Protein abundance in human PANC-1 pancreatic cancer cells grown alone [1-224 of 2241]

PANC-1 is a widely used human pancreatic ductal adenocarcinoma cell line. These cells were cultured on their own, without stellate cells or drug, and whole-cell protein was digested with trypsin alone. They served as the monoculture reference in a study of how contact with pancreatic stellate cells alters the cancer cell proteome.

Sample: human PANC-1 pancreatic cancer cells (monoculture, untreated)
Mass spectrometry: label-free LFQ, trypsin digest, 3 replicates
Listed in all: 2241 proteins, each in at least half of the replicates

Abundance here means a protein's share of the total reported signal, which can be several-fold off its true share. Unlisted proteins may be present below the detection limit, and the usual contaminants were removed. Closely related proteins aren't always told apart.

1. ACTG1 Actin, cytoplasmic 2 [P63261]  2.7%
2. EEF1A1/EEF1A1P5 Elongation factor 1-alpha 1 [P68104]  2%
3. GAPDH Glyceraldehyde-3-phosphate dehydrogenase [P04406]  1.6%
4. PPIA Peptidyl-prolyl cis-trans isomerase A [P62937]  1.2%
5. ENO1 Alpha-enolase [P06733]  1.2%
6. ACTC1/ACTA1 Actin, alpha cardiac muscle 1 [P68032]  1%
7. ANXA2/ANXA2P2 Annexin A2 [P07355]  0.98%
8. ALDOA Fructose-bisphosphate aldolase A [P04075]  0.96%
9. YWHAZ 14-3-3 protein zeta/delta [P63104]  0.88%
10. CFL1 Cofilin-1 [P23528]  0.87%
11. PKM Pyruvate kinase PKM [P14618]  0.84%
12. PRDX1 Peroxiredoxin-1 [Q06830]  0.78%
13. PFN1 Profilin-1 [P07737]  0.77%
14. HSPA8 Heat shock cognate 71 kDa protein [P11142]  0.71%
15. PGAM1 Phosphoglycerate mutase 1 [P18669]  0.66%
16. ACTN4 Alpha-actinin-4 [O43707]  0.63%
17. HSP90AB1 Heat shock protein HSP 90-beta [P08238]  0.63%
18. TUBB4B Tubulin beta-4B chain [P68371]  0.58%
19. SFN 14-3-3 protein sigma [P31947]  0.57%
20. VIM Vimentin [P08670]  0.56%
21. TPI1 Triosephosphate isomerase [P60174]  0.55%
22. PGK1 Phosphoglycerate kinase 1 [P00558]  0.52%
23. NME2/NME2P1 Nucleoside diphosphate kinase B [P22392]  0.51%
24. EIF5A/EIF5A2/EIF5AL1 Eukaryotic translation initiation factor 5A-1 [P63241]  0.49%
25. KRT8 Keratin, type II cytoskeletal 8 [P05787]  0.48%
26. S100A6 Protein S100-A6 [P06703]  0.46%
27. HSPB1 Heat shock protein beta-1 [P04792]  0.46%
28. EEF2 Elongation factor 2 [P13639]  0.46%
29. TMSB10 Thymosin beta-10 [P63313]  0.45%
30. HSPA6/HSPA7 Heat shock 70 kDa protein 6 [P17066]  0.44%
31. HMGN2 Non-histone chromosomal protein HMG-17 [P05204]  0.44%
32. RAN GTP-binding nuclear protein Ran [P62826]  0.43%
33. AHNAK Neuroblast differentiation-associated protein AHNAK [Q09666]  0.43%
34. TUBB Tubulin beta chain [P07437]  0.42%
35. TAGLN2 Transgelin-2 [P37802]  0.41%
36. HSPE1 10 kDa heat shock protein, mitochondrial [P61604]  0.41%
37. TPM3 Tropomyosin alpha-3 chain [P06753]  0.41%
38. HSPD1 60 kDa heat shock protein, mitochondrial [P10809]  0.4%
39. S100A4 Protein S100-A4 [P26447]  0.4%
40. PARK7 Parkinson disease protein 7 [Q99497]  0.39%
41. MYH9 Myosin-9 [P35579]  0.39%
42. S100A11 Protein S100-A11 [P31949]  0.39%
43. YWHAQ 14-3-3 protein theta [P27348]  0.37%
44. HMGB1 High mobility group protein B1 [P09429]  0.37%
45. KRT18 Keratin, type I cytoskeletal 18 [P05783]  0.37%
46. FLNA Filamin-A [P21333]  0.36%
47. CRIP1 Cysteine-rich protein 1 [P50238]  0.35%
48. HNRNPA2B1 Heterogeneous nuclear ribonucleoproteins A2/B1 [P22626]  0.35%
49. MYL6 Myosin light polypeptide 6 [P60660]  0.34%
50. MDH2 Malate dehydrogenase, mitochondrial [P40926]  0.34%
51. NPM1 Nucleophosmin [P06748]  0.34%
52. EEF1D Elongation factor 1-delta [P29692]  0.34%
53. EEF1B2 Elongation factor 1-beta [P24534]  0.33%
54. NAP1L1 Nucleosome assembly protein 1-like 1 [P55209]  0.32%
55. HMGB2 High mobility group protein B2 [P26583]  0.32%
56. CD44 CD44 antigen [P16070]  0.31%
57. TUBA1B/TUBA4A Tubulin alpha-1B chain [P68363]  0.31%
58. KRT19 Keratin, type I cytoskeletal 19 [P08727]  0.3%
59. STMN1 Stathmin [P16949]  0.3%
60. HNRNPA1/HNRNPA1L2/HNRNPA1L3 Heterogeneous nuclear ribonucleoprotein A1 [P09651]  0.3%
61. CALR Calreticulin [P27797]  0.29%
62. MT2A Metallothionein-2 [P02795]  0.28%
63. GSTP1 Glutathione S-transferase P [P09211]  0.28%
64. HSP90AA1 Heat shock protein HSP 90-alpha [P07900]  0.28%
65. HSPA9 Stress-70 protein, mitochondrial [P38646]  0.28%
66. CAP1 Adenylyl cyclase-associated protein 1 [Q01518]  0.28%
67. CRABP2 Cellular retinoic acid-binding protein 2 [P29373]  0.28%
68. MSN Moesin [P26038]  0.28%
69. PREP Prolyl endopeptidase [P48147]  0.28%
70. PPIB Peptidyl-prolyl cis-trans isomerase B [P23284]  0.27%
71. H2BC4 Histone H2B type 1-C/E/F/G/I [P62807]  0.27%
72. MIF Macrophage migration inhibitory factor [P14174]  0.27%
73. TXN Thioredoxin [P10599]  0.26%
74. P4HB Protein disulfide-isomerase [P07237]  0.25%
75. HSPA1B/HSPA1A Heat shock 70 kDa protein 1B [P0DMV9]  0.25%
76. PDIA3 Protein disulfide-isomerase A3 [P30101]  0.25%
77. HNRNPD Heterogeneous nuclear ribonucleoprotein D0 [Q14103]  0.25%
78. LDHA L-lactate dehydrogenase A chain [P00338]  0.24%
79. CLIC1 Chloride intracellular channel protein 1 [O00299]  0.24%
80. VCL Vinculin [P18206]  0.24%
81. YWHAG 14-3-3 protein gamma [P61981]  0.24%
82. HSPA5 Endoplasmic reticulum chaperone BiP [P11021]  0.23%
83. LGALS1 Galectin-1 [P09382]  0.23%
84. VCP Transitional endoplasmic reticulum ATPase [P55072]  0.23%
85. PTGES3 Prostaglandin E synthase 3 [Q15185]  0.23%
86. TUBB8 Tubulin beta-8 chain [Q3ZCM7]  0.23%
87. CCT4 T-complex protein 1 subunit delta [P50991]  0.23%
88. DSTN Destrin [P60981]  0.23%
89. LDHB L-lactate dehydrogenase B chain [P07195]  0.22%
90. SARS1 Serine--tRNA ligase, cytoplasmic [P49591]  0.22%
91. STIP1 Stress-induced-phosphoprotein 1 [P31948]  0.22%
92. TBCA Tubulin-specific chaperone A [O75347]  0.22%
93. SOD1 Superoxide dismutase [Cu-Zn] [P00441]  0.21%
94. CTTN Src substrate cortactin [Q14247]  0.21%
95. EEF1G Elongation factor 1-gamma [P26641]  0.21%
96. FKBP1A Peptidyl-prolyl cis-trans isomerase FKBP1A [P62942]  0.21%
97. G6PD Glucose-6-phosphate 1-dehydrogenase [P11413]  0.21%
98. JPT1 Jupiter microtubule associated homolog 1 [Q9UK76]  0.21%
99. EIF4H Eukaryotic translation initiation factor 4H [Q15056]  0.2%
100. CALU Calumenin [O43852]  0.2%
101. EIF4A1 Eukaryotic initiation factor 4A-I [P60842]  0.2%
102. TKT Transketolase [P29401]  0.2%
103. CDK1 Cyclin-dependent kinase 1 [P06493]  0.19%
104. HINT1 Adenosine 5'-monophosphoramidase HINT1 [P49773]  0.19%
105. HNRNPK Heterogeneous nuclear ribonucleoprotein K [P61978]  0.19%
106. YWHAB 14-3-3 protein beta/alpha [P31946]  0.19%
107. TMSB4X Thymosin beta-4 [P62328]  0.19%
108. TSPYL1 Testis-specific Y-encoded-like protein 1 [Q9H0U9]  0.18%
109. PDIA4 Protein disulfide-isomerase A4 [P13667]  0.18%
110. CTSD Cathepsin D [P07339]  0.18%
111. HSP90B1 Endoplasmin [P14625]  0.18%
112. SH3BGRL3 SH3 domain-binding glutamic acid-rich-like protein 3 [Q9H299]  0.18%
113. YWHAE 14-3-3 protein epsilon [P62258]  0.18%
114. PSAP Prosaposin [P07602]  0.17%
115. PPA1 Inorganic pyrophosphatase [Q15181]  0.17%
116. XRCC6 X-ray repair cross-complementing protein 6 [P12956]  0.17%
117. ANXA1 Annexin A1 [P04083]  0.16%
118. COTL1 Coactosin-like protein [Q14019]  0.16%
119. CCT2 T-complex protein 1 subunit beta [P78371]  0.16%
120. MDH1 Malate dehydrogenase, cytoplasmic [P40925]  0.16%
121. CCT5 T-complex protein 1 subunit epsilon [P48643]  0.16%
122. PEBP1 Phosphatidylethanolamine-binding protein 1 [P30086]  0.16%
123. TALDO1 Transaldolase [P37837]  0.16%
124. HNRNPM Heterogeneous nuclear ribonucleoprotein M [P52272]  0.16%
125. TPM4 Tropomyosin alpha-4 chain [P67936]  0.16%
126. NACA Nascent polypeptide-associated complex subunit alpha, muscle-specific form [E9PAV3]  0.15%
127. ALDOC Fructose-bisphosphate aldolase C [P09972]  0.15%
128. CCT8 T-complex protein 1 subunit theta [P50990]  0.15%
129. COPB1 Coatomer subunit beta [P53618]  0.14%
130. NME1 Nucleoside diphosphate kinase A [P15531]  0.14%
131. SET/SETSIP Protein SET [Q01105]  0.14%
132. PRPS1 Ribose-phosphate pyrophosphokinase 1 [P60891]  0.14%
133. CTDP1 RNA polymerase II subunit A C-terminal domain phosphatase [Q9Y5B0]  0.14%
134. ARHGDIA Rho GDP-dissociation inhibitor 1 [P52565]  0.14%
135. EZR Ezrin [P15311]  0.14%
136. PTMA Prothymosin alpha [P06454]  0.14%
137. ANP32A Acidic leucine-rich nuclear phosphoprotein 32 family member A [P39687]  0.14%
138. GPI Glucose-6-phosphate isomerase [P06744]  0.14%
139. H2AC6/H2AC25/H2AC4 Histone H2A type 1-C [Q93077]  0.14%
140. HSPA4 Heat shock 70 kDa protein 4 [P34932]  0.14%
141. FSCN1 Fascin [Q16658]  0.14%
142. PA2G4 Proliferation-associated protein 2G4 [Q9UQ80]  0.13%
143. NONO Non-POU domain-containing octamer-binding protein [Q15233]  0.13%
144. BTF3 Transcription factor BTF3 [P20290]  0.13%
145. MYL12A/MYL12B Myosin regulatory light chain 12A [P19105]  0.13%
146. FARSB Phenylalanine--tRNA ligase beta subunit [Q9NSD9]  0.13%
147. TUBA1C Tubulin alpha-1C chain [Q9BQE3]  0.12%
148. RNH1 Ribonuclease inhibitor [P13489]  0.12%
149. TBCB Tubulin-folding cofactor B [Q99426]  0.12%
150. UBA1 Ubiquitin-like modifier-activating enzyme 1 [P22314]  0.12%
151. ELOC Elongin-C [Q15369]  0.12%
152. TPT1 Translationally-controlled tumor protein [P13693]  0.12%
153. NUDC Nuclear migration protein nudC [Q9Y266]  0.12%
154. SEPTIN7 Septin-7 [Q16181]  0.12%
155. FLNB Filamin-B [O75369]  0.12%
156. ANXA4 Annexin A4 [P09525]  0.12%
157. PLIN3 Perilipin-3 [O60664]  0.12%
158. LUZP1 Leucine zipper protein 1 [Q86V48]  0.12%
159. PSMA1 Proteasome subunit alpha type-1 [P25786]  0.12%
160. PRDX3 Thioredoxin-dependent peroxide reductase, mitochondrial [P30048]  0.12%
161. UACA Uveal autoantigen with coiled-coil domains and ankyrin repeats [Q9BZF9]  0.12%
162. PRDX5 Peroxiredoxin-5, mitochondrial [P30044]  0.11%
163. CCT6A T-complex protein 1 subunit zeta [P40227]  0.11%
164. TCP1 T-complex protein 1 subunit alpha [P17987]  0.11%
165. GLO1 Lactoylglutathione lyase [Q04760]  0.11%
166. SART1 U4/U6.U5 tri-snRNP-associated protein 1 [O43290]  0.11%
167. GDI2 Rab GDP dissociation inhibitor beta [P50395]  0.11%
168. EIF3A Eukaryotic translation initiation factor 3 subunit A [Q14152]  0.11%
169. SEPTIN9 Septin-9 [Q9UHD8]  0.11%
170. SUMO2/SUMO3 Small ubiquitin-related modifier 2 [P61956]  0.11%
171. RPS18 Small ribosomal subunit protein uS13 [P62269]  0.11%
172. XRCC5 X-ray repair cross-complementing protein 5 [P13010]  0.11%
173. PSMC4 26S proteasome regulatory subunit 6B [P43686]  0.11%
174. PDIA6 Protein disulfide-isomerase A6 [Q15084]  0.11%
175. CAPZA1 F-actin-capping protein subunit alpha-1 [P52907]  0.11%
176. LASP1 LIM and SH3 domain protein 1 [Q14847]  0.11%
177. CKB Creatine kinase B-type [P12277]  0.11%
178. PDLIM1 PDZ and LIM domain protein 1 [O00151]  0.11%
179. PSMB7 Proteasome subunit beta type-7 [Q99436]  0.1%
180. HNRNPL Heterogeneous nuclear ribonucleoprotein L [P14866]  0.1%
181. RPLP2 Large ribosomal subunit protein P2 [P05387]  0.1%
182. RBM3 RNA-binding protein 3 [P98179]  0.1%
183. TUFM Elongation factor Tu, mitochondrial [P49411]  0.1%
184. ST13/ST13P5/ST13P4 Hsc70-interacting protein [P50502]  0.1%
185. CACYBP Calcyclin-binding protein [Q9HB71]  0.1%
186. HMGA1 High mobility group protein HMG-I/HMG-Y [P17096]  0.1%
187. TXNDC5 Thioredoxin domain-containing protein 5 [Q8NBS9]  0.1%
188. TRIM28 Transcription intermediary factor 1-beta [Q13263]  0.1%
189. S100A10 Protein S100-A10 [P60903]  0.1%
190. ECH1 Delta(3,5)-Delta(2,4)-dienoyl-CoA isomerase, mitochondrial [Q13011]  0.1%
191. SFPQ Splicing factor, proline- and glutamine-rich [P23246]  0.1%
192. RUVBL1 RuvB-like 1 [Q9Y265]  0.1%
193. PRKCSH Glucosidase 2 subunit beta [P14314]  0.1%
194. PSMA5 Proteasome subunit alpha type-5 [P28066]  0.1%
195. PCBP1 Poly(rC)-binding protein 1 [Q15365]  0.099%
196. PRDX6 Peroxiredoxin-6 [P30041]  0.098%
197. MAP4 Microtubule-associated protein 4 [P27816]  0.098%
198. LXN Latexin [Q9BS40]  0.098%
199. HNRNPA3 Heterogeneous nuclear ribonucleoprotein A3 [P51991]  0.097%
200. FABP5 Fatty acid-binding protein 5 [Q01469]  0.096%
201. ARPC1B Actin-related protein 2/3 complex subunit 1B [O15143]  0.095%
202. CNBP CCHC-type zinc finger nucleic acid binding protein [P62633]  0.095%
203. PTMS Parathymosin [P20962]  0.094%
204. CCT3 T-complex protein 1 subunit gamma [P49368]  0.094%
205. HNRNPF Heterogeneous nuclear ribonucleoprotein F [P52597]  0.094%
206. SSB Lupus La protein [P05455]  0.093%
207. NCL Nucleolin [P19338]  0.093%
208. FHL2 Four and a half LIM domains protein 2 [Q14192]  0.091%
209. TXNRD1 Thioredoxin reductase 1, cytoplasmic [Q16881]  0.091%
210. CCT7 T-complex protein 1 subunit eta [Q99832]  0.091%
211. KHDRBS1 KH domain-containing, RNA-binding, signal transduction-associated protein 1 [Q07666]  0.09%
212. SUB1 Activated RNA polymerase II transcriptional coactivator p15 [P53999]  0.09%
213. RCN1 Reticulocalbin-1 [Q15293]  0.09%
214. FUS RNA-binding protein FUS [P35637]  0.089%
215. ELOB Elongin-B [Q15370]  0.089%
216. H3C1/H3C15/H3-4/… Histone H3.1 [P68431]  0.089%
217. SND1 Staphylococcal nuclease domain-containing protein 1 [Q7KZF4]  0.089%
218. CD59 CD59 glycoprotein [P13987]  0.088%
219. G3BP1 Ras GTPase-activating protein-binding protein 1 [Q13283]  0.088%
220. MAPRE1 Microtubule-associated protein RP/EB family member 1 [Q15691]  0.088%
221. NUMA1 Nuclear mitotic apparatus protein 1 [Q14980]  0.087%
222. H2AC14/H2AC12/H2AJ/… Histone H2A type 1-J [Q99878]  0.087%
223. HSPH1 Heat shock protein 105 kDa [Q92598]  0.086%
224. PCNA Proliferating cell nuclear antigen [P12004]  0.086%

Glycolytic enzymes, cytoskeletal actin, elongation factors and chaperones dominate the top of the list. The simple-epithelial keratins KRT8 and KRT18 and 14-3-3 sigma (SFN) are prominent, as expected for a carcinoma line, alongside vimentin, which PANC-1 is known to co-express.